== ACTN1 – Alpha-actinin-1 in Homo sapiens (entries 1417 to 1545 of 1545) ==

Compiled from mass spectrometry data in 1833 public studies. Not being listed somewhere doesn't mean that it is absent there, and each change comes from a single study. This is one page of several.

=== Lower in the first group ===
  human ReNcell neural stem cells differentiated into neurons | day 18 vs day 0 of neuronal induction, 3D culture | 2.5x (n=2)
  human SH-SY5Y neuroblastoma cells | differentiated vs undifferentiated, wild type | 1.9x (n=3)
  human SH-SY5Y neuroblastoma cells infected with Trypanosoma cruzi | ST8Sia2 siRNA silencing vs transfection reagent alone, both infected with T. cruzi | 2.2x (n=3)
  human pluripotent stem cells differentiating into cerebral organoids | 8 days vs 0 min of differentiation | 1.3x (n=4)
  human SW620 colorectal cancer cells | oxaliplatin vs untreated, both with scramble siRNA | 1.6x (n=3)
  human SW620 colorectal cancer cells | oxaliplatin vs untreated, both with OGT knockdown | 1.6x (n=3)
  laser-microdissected grey matter of temporal cortex from human post-mortem brain | semantic dementia vs non-demented controls | 1.8x (n=22)
  culture supernatant of human THP-1 cells | TNF plus cycloheximide (24 h) vs before treatment | 1.8x (n=4)
  human UM-Chor1 chordoma cells expressing Cas9 | TBXT-inhibiting DARPin D4 vs control DARPin E3_5, both with non-targeting sgRNA | 1.6x (n=3)
  human WaGa Merkel cell carcinoma cells | TA shRNA knockdown vs no knockdown, both with doxycycline for 9 days | 2.4x (n=3)
  human WaGa Merkel cell carcinoma cells | TA shRNA knockdown vs wild type (10 days) | 1.9x (n=3)

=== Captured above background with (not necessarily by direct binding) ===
  streptavidin pull-downs of biotinylated proteins from CD9-knockout human A549 lung epithelial cells | CD9-TurboID vs cytosolic TurboID, 30 min biotin | 4.9x (n=3)
  neutravidin pull-downs of biotinylated proteins from human adipocytes differentiated in culture from adipose-derived progenitor cells | PLIN1-APEX2 labeling vs negative control without H2O2, both with forskolin | quantified only in PLIN1 Fsk (n=3)
  streptavidin pull-downs of biotinylated proteins from human cells expressing APEX constructs | APEX-KCNK3 pull-down vs YFP or empty-vector control | quantified only in APEX-KCNK3 (n=3)
  streptavidin pull-downs of biotinylated proteins from fixed human cultured cells | 45S rRNA FISH+ labeling vs control | 2.1x (n=3)
  biotinylated DNA pull-downs from nuclear extracts of human glioblastoma stem cells | IQGAP3 promoter region 1 DNA pull-down vs control pull-down | quantified only in promoter region 1 (n=2)
  biotinylated DNA pull-downs from nuclear extracts of human glioblastoma stem cells | IQGAP3 promoter region 2 DNA pull-down vs control pull-down | quantified only in promoter region 2 (n=2)
  streptavidin pull-downs of biotinylated proteins from human HEK293 cells | APEX2-CFTR WT pull-down vs non-transfected cells | quantified only in APEX2-CFTR WT (n=3)
  streptavidin pull-downs of probe-labeled proteins from HEK293 cell lysate | 10 µM P2:9 probe vs DMSO without probe | 2.2x (n=4, technical repeats)
  streptavidin pull-downs of probe-labeled proteins from HEK293 cell lysate | 10 µM P4:30 probe vs DMSO without probe | 2.6x (n=4, technical repeats)
  streptavidin pull-downs of APEX-ABCC4 proximity labeling in ABCC4-knockout HEK293 cells | APEX-ABCC4 vs knockout cells without APEX construct, DMSO-treated | quantified only in ABCC4 DMSO (n=2)
  streptavidin pull-downs of probe-labelled HEK293 cell lysate | alkyne probe ABP865 pull-down vs DMSO | 4.4x (n=3)
  anti-FLAG pull-downs from human HEK-293 cells | MAGOH-Δ37 pull-down vs anti-FLAG control | 2.2x (n=3)
  Strep affinity purifications from human HEK293 Flp-In T-REx cells lysed under denaturing conditions | Strep-ALR pull-down vs control pull-down | 2.2x (n=4)
  acyl-biotin exchange streptavidin pull-downs from human HEK293 cells | hydroxylamine-treated (S-palmitoylated protein enrichment) vs no hydroxylamine control | 7.1x (n=4)
  human 293T cells expressing APEX2 alone or APEX2-tagged ER exit site components | APEX2-SEC13 vs APEX2 alone, in parental cells | quantified only in PAR SEC13 (n=4)
  human 293T cells expressing APEX2 alone or APEX2-tagged ER exit site components | APEX2-SEC23B vs APEX2 alone, in parental cells | quantified only in PAR SEC23B (n=4)
  human 293T cells expressing APEX2 alone or APEX2-tagged ER exit site components | APEX2-SEC24A vs APEX2 alone, in parental cells | quantified only in PAR SEC24A (n=4)
  human 293T cells expressing APEX2 alone or APEX2-tagged ER exit site components | APEX2-SEC12 vs APEX2 alone, in TECPR2 mutant cells | quantified only in MUT SEC12 (n=4); this study has 5 more such comparisons
  streptavidin pull-downs of APEX2-labelled proteins from human HEK293T cells expressing APEX2 fusion constructs | wild-type ZFP36L1-APEX2 pull-down vs GFP-APEX2 control | 2.2x (n=3)
  anti-FLAG pull-downs from human HEK293T cells | induced MC089-FLAG pull-down vs empty vector pull-down | 8.1x (n=4)
  anti-FLAG pull-downs from human HEK293T cells | FLAG-USP19 pull-down vs FLAG-MXRA8 pull-down | 6.8x (n=4)
  immunoprecipitates from human induced pluripotent stem cells | anti-FUS IP vs anti-Flag control IP, wild-type, arsenite-stressed | quantified only in WT arsenite FUS IP (n=3)
  normal tumor-adjacent lung tissue of non-small cell lung cancer patients | probe-labelled vs no-probe control, in normal tumor-adjacent tissue | 3.7x (n=10)
  lung tumor tissue of non-small cell lung cancer patients | probe-labelled vs no-probe control, in tumor tissue | 3.2x (n=10)
  streptavidin pull-downs of biotinylated proteins from human MRC-5/hTERT lung fibroblasts expressing TurboID fusions | IFNAR1-TurboID vs Lyn11-GFP-TurboID, no IFN-α2 | 2.4x (n=2)
  streptavidin pull-downs of biotinylated proteins from human MRC-5/hTERT lung fibroblasts expressing TurboID fusions | IFNAR1-TurboID vs Lyn11-GFP-TurboID, both with IFN-α2 for 20 min | 2.3x (n=3)
  streptavidin pull-downs of biotinylated proteins from human MRC-5/hTERT lung fibroblasts expressing TurboID fusions | IFNAR1-TurboID vs Lyn11-GFP-TurboID, both with IFN-α2 for 60 min | 2.6x (n=3)
  streptavidin pull-downs of biotinylated proteins from human MRC-5/hTERT lung fibroblasts expressing TurboID fusions | IFNAR2-TurboID vs Lyn11-GFP-TurboID, no IFN-α2 | 2.2x (n=3); this study has 5 more such comparisons
  NeutrAvidin pull-downs from polarized human T84 cell monolayers on transwell inserts | basolateral biotinylated pull-down vs non-biotinylated background | 2.6x (n=4)
  pull-downs from human primary CD4+ T cells differentiated in culture into Th17 cells | anti-phospho-STAT3 (Y705) pull-down vs IgG control pull-down, scrambled siRNA | quantified only in Scrambled pSTAT3 (n=4)

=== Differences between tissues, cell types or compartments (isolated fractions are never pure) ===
  Homo sapiens | embryonal carcinoma cells vs foreskin fibroblasts | 1.8x lower (n=3)
  guanidine-HCl extracts of thoracic aortic aneurysm tissue from patients | anion exchange late peak vs protein extract | 2.3x higher (n=4)
  guanidine-HCl extracts of thoracic aortic aneurysm tissue from patients | anion exchange early peak vs protein extract | 3.7x higher (n=3)
  Homo sapiens ascites | EV-rich SEC fraction vs bulk protein SEC fraction | 5.4x higher (n=12)
  Homo sapiens | blood outgrowth endothelial cells vs umbilical vein endothelial cells, both untreated | 1.8x higher (n=3)
  extracellular vesicles isolated by density gradient from postmortem brain tissue of individuals with Alzheimer's disease | density fraction 4 (endo-lysosomal-enriched EVs) vs fraction 1 (plasma membrane-enriched EVs) | 1.6x lower (n=8)
  extracellular vesicles isolated by density gradient from postmortem brain tissue of individuals with Alzheimer's disease | density fraction 8 vs fraction 1 | 3.5x lower (n=5)
  Homo sapiens culture medium | CAF secretome vs colorectal cancer cell secretome | 2x higher (n=9)
  Homo sapiens | cancer-associated fibroblasts vs cancer cell lines | 3.3x higher (n=3)
  small extracellular vesicles from human cardiac progenitor cell cultures, SEC-separated | P3 vs P2 subpopulation | 1.7x higher (n=4)
  FACS-sorted T cell populations from peripheral blood of healthy adult volunteers | MAIT cells vs non-MAIT CD3+ T cells | 45x lower (n=3)
  FACS-sorted T cell populations from peripheral blood of healthy adult volunteers | MAIT cells vs non-MAIT CD8+ T cells | 54x lower (n=3)
  Homo sapiens CD4+ T cells | nucleus vs cytosol, resting cells | 4.7x lower (n=3)
  Homo sapiens CD4+ T cells | membrane/organelle fraction vs cytosol, resting cells | 2.6x lower (n=3)
  Homo sapiens | CD8+ T cells vs B cells | quantified only in CD8 T cells (n=4)
  Homo sapiens | artery vs adjacent parenchyma, non-demented control | 4.6x higher (n=4)
  Homo sapiens cultured cells | nucleus vs cytoplasm in mock-infected cells | 1.9x lower (n=4)
  Homo sapiens | cultured fibroblasts vs cultured keratinocytes | 2x higher (n=5)
  conditioned medium of human DiFi colorectal cancer cells | exomeres vs extracellular vesicle pellet, 2D culture | 5.3x higher (n=3)
  conditioned medium of human DiFi colorectal cancer cells | supermeres vs extracellular vesicle pellet, 2D culture | 5.6x higher (n=3)
  conditioned medium of human DiFi colorectal cancer cells | exomeres vs extracellular vesicle pellet, 3D culture | 3.2x higher (n=3)
  conditioned medium of human DiFi colorectal cancer cells | supermeres vs extracellular vesicle pellet, 3D culture | 2.8x higher (n=3)
  conditioned medium of human DiFi colorectal cancer cells grown in a 3D hollow-fiber bioreactor | non-vesicular fraction vs small EVs | 2.2x higher (n=4)
  Homo sapiens | embryonic stem cells vs foreskin fibroblasts | 2.9x lower (n=3)
  laser-capture microdissected formalin-fixed lung tissue from humans | epithelium overlying fibroblastic foci vs IPF alveoli | 1.5x higher (n=11)
  Homo sapiens | fibroblasts vs embryonic stem cells | 2x higher (n=3)
  Homo sapiens | fibroblastic focus vs adjacent alveoli | 2.4x higher (n=6)
  laser-capture microdissected formalin-fixed lung tissue from humans | fibroblastic foci vs IPF alveoli | 3.7x higher (n=12)
  Homo sapiens | fibroblasts vs iPSCs | 3.5x higher (n=3)
  Homo sapiens | foreskin fibroblasts vs H9 embryonic stem cells | 2.4x higher (n=3)
  Homo sapiens | foreskin fibroblasts vs HS980 embryonic stem cells | 2x higher (n=3)
  Homo sapiens foreskin fibroblasts | nuclear vs cytoplasmic fraction, mock-infected | 1.5x lower (n=3)
  Homo sapiens | tumor cell regions vs cancer-associated fibroblast regions | 5.4x lower (n=3)
  Homo sapiens HEK293 cells | plasma membrane vs whole cell lysate | 6.7x higher (n=3)
  Homo sapiens HEK293F cells | nuclear fraction vs cytoplasmic fraction | 2.1x higher (n=4)
  human HEK293T cells expressing cleavable epitope-tagged REEP5 | microsomes vs cell lysate | 1.8x lower (n=3)
  human HEK293T cells expressing cleavable epitope-tagged SEC61b | microsomes vs cell lysate | 1.8x lower (n=3)
  Homo sapiens | hepatic stellate cells vs hepatocytes | 4.4x higher (n=3)
  Homo sapiens | HT-29 cells vs iPSCs | 1.4x lower (n=3)
  Homo sapiens | Huh-7 Lunet hepatoma cells vs HEK293 cells | 2.3x higher (n=4)
  Homo sapiens | HUVECs vs iPSCs | 3.6x higher (n=3)
  Homo sapiens | hiPS cells vs HEK293 cells, both carrying inducible KRAB-dCas9 | 2.8x higher (n=3)
  Homo sapiens iPSC-derived cortical neurons | neurites vs somata, wild-type ZNF804A | 2x higher (n=5)
  Homo sapiens | KURAMOCHI vs OVSAHO cells | 3x higher (n=6)
  Homo sapiens | KURAMOCHI vs NIHOVCAR3 cells | 1.7x higher (n=6)
  human heart tissue biopsies from patients undergoing mitral valve surgery | left atrium vs left ventricle | 4.2x higher (n=3)
  sorted cells of the IDH1-mutant astrocytoma-derived line LGG275 after growth factor withdrawal | CD44-negative GLAST-negative oligodendrocyte-like cells vs CD44-positive GLAST-positive astrocyte-like cells | 2x lower (n=3)
  Homo sapiens | low-density vs normal-density neutrophils, both from G-CSF-treated donors | 1.9x lower (n=6)
  laser-microdissected formalin-fixed paraffin-embedded lung sections from people with idiopathic pulmonary fibrosis | blood vessels vs alveoli | 3.9x higher (n=3)
  Homo sapiens | MCF-7 vs HEK293 cells | 3.2x higher (n=3)
  Homo sapiens extracellular vesicles | MDA-MB-231 exosomes vs MCF7 exosomes | 4.3x higher (n=4)
  extracellular vesicles from human MDA-MB-231 breast cancer cells | MoVes vs small EVs | 7.4x higher (n=3)
  Homo sapiens extracellular vesicles | MDA-MB-453 exosomes vs MCF7 exosomes | 5.3x higher (n=4)
  serum-free conditioned medium of human MRC5 lung fibroblasts | extracellular vesicle fraction vs soluble factor fraction | 9.1x lower (n=5)
  human neural stem cells | nucleus vs whole cell input | 2.6x higher (n=4)
  human neural stem cells | nucleus vs cytosol | 3.3x higher (n=4)
  Homo sapiens | hSYN1::dTomato+ neurons vs SOX2::EGFP+ progenitors at day 40 | 1.7x lower (n=3)
  Homo sapiens | hSYN1::dTomato+ neurons vs SOX2::EGFP+ progenitors at day 60 | 1.8x lower (n=3)
  Homo sapiens | hSYN1::dTomato+ neurons vs SOX2::EGFP+ progenitors at day 90 | 1.8x lower (n=3)
  Homo sapiens | hSYN1::dTomato+ neurons vs SOX2::EGFP+ progenitors at day 120 | 1.5x lower (n=3)
  Homo sapiens | stroma vs tumor epithelium | 3.8x higher (n=15)
  Homo sapiens | PC3 vs 22RV1 cells, both vehicle controls in full medium | 7x higher (n=2)
  Homo sapiens | regulatory T cells vs conventional CD4+ T cells | 2.6x lower (n=3)
  Homo sapiens | RKO cells vs iPSCs | 1.5x higher (n=3)
  Homo sapiens | SCC-25 cells vs HSC-6 cells | 5.1x higher (n=3)
  Homo sapiens | skull vs pelvis | 1.7x lower (n=15)
  Homo sapiens | tumor cell compartment vs stroma compartment, primary tumor | 7.8x lower (n=12)
  human SW480 colorectal cancer cells | small extracellular vesicles vs cell lysate | 7.5x higher (n=3)
  human SW480 colorectal cancer cells | large extracellular vesicles vs cell lysate | 9.9x higher (n=3)
  human SW480 colorectal cancer cells | small membrane-bound remnants vs cell lysate | 7x higher (n=3)
  human SW620 colorectal cancer cells | small extracellular vesicles vs cell lysate | 7.9x higher (n=3)
  human SW620 colorectal cancer cells | large extracellular vesicles vs cell lysate | 10x higher (n=3)
  human SW620 colorectal cancer cells | small membrane-bound remnants vs cell lysate | 3.8x higher (n=3)
  Homo sapiens | fibroblast-like synoviocytes vs mesenchymal stromal cells | 3.3x lower (n=5)
  laser-microdissected formalin-fixed post-mortem human brain tissue | white matter vs cortex in control brain | 3.3x lower (n=3)

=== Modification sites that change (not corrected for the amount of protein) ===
  K195 acetylation (P12814): human HAP1 cells | HDAC3 knockout with catalytically inactive HDAC3 vs wild type | 1.4x higher (n=3)
  K478 acetylation (P12814): human HAP1 cells | HDAC3 knockout with catalytically inactive HDAC3 vs wild type | 1.4x higher (n=3)
  K492 acetylation (P12814): human HAP1 cells | HDAC3 knockout with catalytically inactive HDAC3 vs wild type | 1.3x higher (n=3)
  S172 phosphorylation (P12814): human cardiac myocytes (HCM) in culture | 10% serum (10 min) vs untreated | 3x higher (n=4)
  S362 phosphorylation (P12814): human cardiac myocytes (HCM) in culture | 10% serum (10 min) vs untreated | 2.2x lower (n=4)
  S6 phosphorylation (P12814): human PANC-1 pancreatic carcinoma cells | vvDD-IL2 vaccinia virus infection vs mock | 7.6x higher (n=4)
  S744 phosphorylation (P12814): human cardiac myocytes (HCM) in culture | 10% serum (10 min) vs untreated | 11x lower (n=4)
  S890 phosphorylation (P12814): differentiated human SGBS adipocytes at day 12 | 2 µM rosiglitazone vs solvent control | 1.9x lower (n=4)
  S890 phosphorylation (P12814): differentiated human SGBS adipocytes at day 12 vs human SGBS preadipocytes | differentiated adipocytes (solvent) vs preadipocytes | 2.3x higher (n=4)
  T230 phosphorylation (P12814): human cardiac myocytes (HCM) in culture | 10% serum (10 min) vs untreated | 2.7x higher (n=4)
  T825 phosphorylation (P12814): human RPE-1 retinal pigment epithelial cells | kinase-dead DYRK1A(K188R)-SFB vs wild-type DYRK1A-SFB overexpression | 1.7x lower (n=4)
  Y193 phosphorylation (P12814): human H1975 lung adenocarcinoma cells | osimertinib-resistant AZR3 vs sensitive parental, both DMSO-treated | 2x higher (n=3)
  Y842 phosphotyrosine (P12814): washed blood platelets from healthy adult volunteers | CRP-XL (10 µg/ml, 5 min) vs resting | 2.2x higher (n=5)